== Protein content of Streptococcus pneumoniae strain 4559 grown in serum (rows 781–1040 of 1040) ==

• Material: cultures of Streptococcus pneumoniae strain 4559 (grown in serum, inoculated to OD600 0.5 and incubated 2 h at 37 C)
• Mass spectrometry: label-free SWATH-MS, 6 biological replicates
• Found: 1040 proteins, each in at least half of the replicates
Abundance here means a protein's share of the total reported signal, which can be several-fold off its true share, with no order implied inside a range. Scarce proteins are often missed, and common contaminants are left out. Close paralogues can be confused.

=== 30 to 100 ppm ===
Gene or accession,Name
alr,Alanine racemase
aroE,Shikimate dehydrogenase (NADP(+))
cca,CCA-adding enzyme
comB,Transport protein ComB
ecfA2,Energy-coupling factor transporter ATP-binding protein EcfA2
gatD,Lipid II isoglutaminyl synthase (glutamine-hydrolyzing) subunit GatD
mreC,Cell shape-determining protein MreC
rnhC,Ribonuclease HIII
SP_1557,DegV domain-containing protein SP_1557
tmcAL,tRNA(Met) cytidine acetate ligase
WP_000004139.1,TetR/AcrR family transcriptional regulator
WP_000006153.1,thiamine diphosphokinase
WP_000031973.1,cystathionine gamma-synthase
WP_000038616.1,hypothetical protein
WP_000049400.1,TM2 domain-containing protein
WP_000053385.1,cell division protein SepF
WP_000054797.1,LPXTG cell wall anchor domain-containing protein
WP_000060169.1,ribosome assembly RNA-binding protein YhbY
WP_000066414.1,accessory Sec system protein Asp2
WP_000068143.1,thymidine kinase
WP_000076548.1,indole-3-glycerol phosphate synthase TrpC
WP_000078022.1,DUF1129 domain-containing protein
WP_000079358.1,DUF956 family protein
WP_000105310.1,segregation/condensation protein B
WP_000116169.1,UDP-N-acetylenolpyruvoylglucosamine reductase
WP_000118079.1,hypothetical protein
WP_000119707.1,DUF1912 family protein
WP_000122904.1,helix-turn-helix transcriptional regulator
WP_000125400.1,ABC transporter ATP-binding protein
WP_000133335.1,serine/threonine protein phosphatase
WP_000136326.1,heavy metal translocating P-type ATPase
WP_000140849.1,NADPH-dependent oxidoreductase
WP_000152698.1,RNA methyltransferase
WP_000153039.1,Cof-type HAD-IIB family hydrolase
WP_000158722.1,cysteine hydrolase
WP_000167119.1,3-oxoacyl-ACP reductase
WP_000171676.1,GTP pyrophosphokinase family protein
WP_000219356.1,ABC transporter ATP-binding protein
WP_000221582.1,DnaD domain-containing protein
WP_000222616.1,response regulator transcription factor
WP_000222983.1,ROK family protein
WP_000225908.1,glycosyltransferase
WP_000227905.1,DNA primase
WP_000230399.1,O-methyltransferase
WP_000241398.1,DJ-1/PfpI family protein
WP_000244451.1,endonuclease III
WP_000247936.1,ABC transporter ATP-binding protein
WP_000250870.1,arylsulfatase
WP_000251325.1,beta-N-acetylhexosaminidase
WP_000255769.1,heat-inducible transcriptional repressor HrcA
WP_000256934.1,16S rRNA (cytosine(967)-C(5))-methyltransferase RsmB
WP_000257084.1,DUF3013 family protein
WP_000259249.1,glutaredoxin-like protein NrdH
WP_000263078.1,glycoside hydrolase family 125 protein
WP_000267261.1,accessory Sec system translocase SecA2
WP_000282467.1,single-stranded DNA-binding protein
WP_000286563.1,peptidoglycan bridge formation alanyltransferase MurM
WP_000290013.1,esterase family protein
WP_000338733.1,PTS galactitol transporter subunit IIC
WP_000345084.1,class I SAM-dependent methyltransferase
WP_000360308.1,acetolactate decarboxylase
WP_000362438.1,chorismate mutase
WP_000362880.1,sensor histidine kinase
WP_000370376.1,glutamate racemase
WP_000377893.1,energy-coupling factor transporter transmembrane protein EcfT
WP_000379621.1,KH domain-containing protein
WP_000387407.1,hypothetical protein
WP_000390784.1,tRNA1(Val) (adenine(37)-N6)-methyltransferase
WP_000401326.1,uracil-DNA glycosylase
WP_000413763.1,SAM-dependent methyltransferase TehB
WP_000424272.1,insulinase family protein
WP_000429499.1,membrane protein
WP_000443750.1,GNAT family N-acetyltransferase
WP_000446971.1,glycosyltransferase family 2 protein
WP_000454511.1,ATP-dependent RecD-like DNA helicase
WP_000455285.1,glycoside hydrolase family 32 protein
WP_000455411.1,extracellular solute-binding protein
WP_000465397.1,preprotein translocase subunit SecY
WP_000499607.1,adenylosuccinate synthetase
WP_000500038.1,"L-serine ammonia-lyase, iron-sulfur-dependent, subunit alpha"
WP_000502558.1,glycoside hydrolase family 32 protein
WP_000560728.1,CBS domain-containing protein
WP_000565364.1,hypothetical protein
WP_000613668.1,GNAT family N-acetyltransferase
WP_000615006.1,phosphorylase
WP_000615767.1,thioredoxin family protein
WP_000619950.1,GNAT family N-acetyltransferase
WP_000621469.1,DEAD/DEAH box helicase
WP_000656555.1,ABC transporter ATP-binding protein
WP_000659547.1,MerR family transcriptional regulator
WP_000660013.1,ribonuclease M5
WP_000681292.1,CYTH domain-containing protein
WP_000684777.1,hypothetical protein
WP_000689710.1,pyrroline-5-carboxylate reductase
WP_000689789.1,5'-methylthioadenosine/adenosylhomocysteine nucleosidase
WP_000691685.1,Trk system potassium transporter TrkA
WP_000698434.1,response regulator transcription factor
WP_000699488.1,phosphopantothenate--cysteine ligase
WP_000701992.1,dUTP diphosphatase
WP_000703358.1,FtsW/RodA/SpoVE family cell cycle protein
WP_000704388.1,"hydroxymethylglutaryl-CoA reductase, degradative"
WP_000715131.1,DHH family phosphoesterase
WP_000724257.1,bacteriocin-associated integral membrane family protein
WP_000725993.1,phosphoribulokinase
WP_000732374.1,bacteriocin-associated integral membrane family protein
WP_000732436.1,bacteriocin-associated integral membrane family protein
WP_000738371.1,extracellular solute-binding protein
WP_000743316.1,gamma-glutamyl-gamma-aminobutyrate hydrolase family protein
WP_000744835.1,PLP-dependent aminotransferase family protein
WP_000750646.1,DUF2207 domain-containing protein
WP_000762621.1,penicillin-binding protein
WP_000764364.1,carboxynorspermidine decarboxylase
WP_000769772.1,HAMP domain-containing histidine kinase
WP_000771105.1,choline-binding protein CbpC
WP_000773226.1,DUF177 domain-containing protein
WP_000782680.1,adaptor protein MecA
WP_000799053.1,NAD(+) kinase
WP_000808231.1,hypothetical protein
WP_000809624.1,PTS sugar transporter subunit IIB
WP_000815629.1,magnesium transporter CorA family protein
WP_000824916.1,3'-5' exonuclease
WP_000831078.1,sensor histidine kinase
WP_000834314.1,5-formyltetrahydrofolate cyclo-ligase
WP_000835622.1,O-antigen ligase family protein
WP_000835715.1,energy-coupling factor transporter ATPase
WP_000838912.1,"L-serine ammonia-lyase, iron-sulfur-dependent, subunit beta"
WP_000850193.1,tRNA (adenosine(37)-N6)-dimethylallyltransferase MiaA
WP_000850938.1,protein DpnD
WP_000861662.1,UDP-N-acetylglucosamine--LPS N-acetylglucosamine transferase
WP_000872206.1,serine hydrolase
WP_000877342.1,cardiolipin synthase
WP_000879656.1,DNA polymerase III subunit delta
WP_000889923.1,ABC transporter ATP-binding protein
WP_000910909.1,hypothetical protein
WP_000919866.1,D-alanyl-lipoteichoic acid biosynthesis protein DltD
WP_000922185.1,sugar transferase
WP_000936187.1,GntR family transcriptional regulator
WP_000943510.1,glycoside hydrolase family 1 protein
WP_001011058.1,TIGR00159 family protein
WP_001011637.1,amino acid ABC transporter permease
WP_001013254.1,tRNA pseudouridine(55) synthase TruB
WP_001022629.1,MerR family transcriptional regulator
WP_001038474.1,transporter substrate-binding domain-containing protein
WP_001040907.1,hypothetical protein
WP_001041079.1,TlyA family RNA methyltransferase
WP_001041390.1,YlxQ-related RNA-binding protein
WP_001041974.1,UPF0223 family protein
WP_001042500.1,N-acetylmuramoyl-L-alanine amidase family protein
WP_001048153.1,signal peptidase I
WP_001048742.1,ATP-dependent DNA helicase RecG
WP_001052652.1,lactoylglutathione lyase
WP_001061591.1,alkylphosphonate utilization protein
WP_001070849.1,sugar-binding transcriptional regulator
WP_001093619.1,helix-turn-helix transcriptional regulator
WP_001095445.1,RNA-binding virulence regulatory protein CvfB
WP_001101093.1,YggS family pyridoxal phosphate-dependent enzyme
WP_001103449.1,amino acid ABC transporter permease
WP_001107758.1,SDR family NAD(P)-dependent oxidoreductase
WP_001126993.1,tryptophan synthase subunit alpha
WP_001140486.1,prephenate dehydrogenase
WP_001144913.1,GNAT family N-acetyltransferase
WP_001152092.1,primosomal protein N'
WP_001160271.1,23S rRNA methyltransferase
WP_001170072.1,oxygen-independent coproporphyrinogen III oxidase
WP_001218480.1,SUF system NifU family Fe-S cluster assembly protein
WP_001219427.1,glycosyltransferase family 4 protein
WP_001220850.1,acetyltransferase
WP_001222592.1,LysR family transcriptional regulator
WP_001234902.1,rRNA pseudouridine synthase
WP_001249309.1,transcriptional regulator
WP_001253803.1,acetolactate synthase small subunit
WP_001273603.1,30S ribosome-binding factor RbfA
WP_001277918.1,hypothetical protein
WP_001288289.1,pyruvate formate lyase-activating protein
WP_001289493.1,MBL fold metallo-hydrolase
WP_001808916.1,ribosome maturation factor RimP
WP_001813554.1,hypothetical protein
WP_001844147.1,YqeG family HAD IIIA-type phosphatase
WP_001844277.1,DUF969 domain-containing protein
WP_001844476.1,LacI family DNA-binding transcriptional regulator
WP_001844793.1,glutamate 5-kinase
WP_001866415.1,exodeoxyribonuclease VII large subunit
WP_001866483.1,ABC transporter ATP-binding protein
WP_012386714.1,bifunctional methylenetetrahydrofolate dehydrogenase/methenyltetrahydrofolate cyclohydrolase
WP_012386728.1,DNA polymerase III subunit alpha
WP_012386755.1,McrB family protein
WP_012386898.1,bacteriocin-associated integral membrane family protein
WP_050111528.1,dihydrofolate reductase
WP_057600256.1,hypothetical protein
WP_061367654.1,helix-turn-helix transcriptional regulator
WP_073176637.1,DNA repair protein RadA
WP_078158602.1,endo-beta-N-acetylglucosaminidase
WP_139665160.1,choline-binding protein PcpA

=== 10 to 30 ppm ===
Id,Description
pdxT,Pyridoxal 5'-phosphate synthase subunit PdxT
rexB,ATP-dependent helicase/deoxyribonuclease subunit B
walK,Sensor histidine protein kinase/phosphatase WalK
WP_000022715.1,PTS mannose/fructose/sorbose transporter subunit IIC
WP_000066239.1,flippase
WP_000134770.1,hypothetical protein
WP_000136976.1,deoxycytidylate deaminase
WP_000169074.1,U32 family peptidase
WP_000172766.1,hypothetical protein
WP_000185367.1,hypothetical protein
WP_000188505.1,metal-dependent transcriptional regulator
WP_000194861.1,hypothetical protein
WP_000203662.1,transcription antitermination factor NusB
WP_000226001.1,LacI family transcriptional regulator
WP_000230207.1,LacI family transcriptional regulator
WP_000231785.1,M20/M25/M40 family metallo-hydrolase
WP_000241929.1,DUF1295 domain-containing protein
WP_000268689.1,hypothetical protein
WP_000382327.1,single-stranded-DNA-specific exonuclease RecJ
WP_000395431.1,fructose-6-phosphate aldolase
WP_000423418.1,GNAT family N-acetyltransferase
WP_000442116.1,DUF1919 domain-containing protein
WP_000444038.1,inositol monophosphatase family protein
WP_000455537.1,GNAT family N-acetyltransferase
WP_000491790.1,HAMP domain-containing histidine kinase
WP_000526245.1,hypothetical protein
WP_000536447.1,phosphate ABC transporter ATP-binding protein
WP_000568745.1,DUF4982 domain-containing protein
WP_000590733.1,ABC-F family ATP-binding cassette domain-containing protein
WP_000594663.1,HAMP domain-containing histidine kinase
WP_000601921.1,aminodeoxychorismate/anthranilate synthase component II
WP_000681691.1,ABC transporter ATP-binding protein
WP_000689596.1,S1 RNA-binding domain-containing protein
WP_000697779.1,peroxide stress protein YaaA
WP_000697960.1,response regulator transcription factor
WP_000700491.1,pneumococcal-type histidine triad protein
WP_000705069.1,recombination regulator RecX
WP_000725682.1,ABC transporter substrate-binding protein
WP_000738623.1,prepilin-type N-terminal cleavage/methylation domain-containing protein
WP_000742915.1,ABC transporter ATP-binding protein
WP_000754954.1,site-specific integrase
WP_000756152.1,restriction endonuclease subunit S
WP_000775321.1,DUF402 domain-containing protein
WP_000802390.1,DNA helicase
WP_000803459.1,"alpha-1,2-mannosidase"
WP_000840136.1,hypothetical protein
WP_000867615.1,DEAD/DEAH box helicase
WP_000868700.1,N-acetylmuramoyl-L-alanine amidase family protein
WP_000998307.1,peptide-methionine (R)-S-oxide reductase MsrB
WP_001061981.1,phosphorylcholine transferase LicD
WP_001142141.1,SDR family oxidoreductase
WP_001151646.1,PTS sugar transporter subunit IIB
WP_001166786.1,Rrf2 family transcriptional regulator
WP_001230165.1,lactococcin 972 family bacteriocin
WP_001233689.1,DUF4097 domain-containing protein
WP_001240806.1,ATP-binding cassette domain-containing protein
WP_001261452.1,ClbS/DfsB family four-helix bundle protein
WP_001813634.1,class I SAM-dependent methyltransferase
WP_050085707.1,carboxylating nicotinate-nucleotide diphosphorylase
WP_061815230.1,protein rep
WP_127820894.1,DUF1858 domain-containing protein
WP_127820912.1,FAD-binding oxidoreductase

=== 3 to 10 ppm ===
Id,Description
WP_000395739.1,YigZ family protein
WP_000622953.1,CvpA family protein
WP_001018348.1,V-type ATP synthase subunit I
WP_001105925.1,hypothetical protein
WP_001232085.1,YozE family protein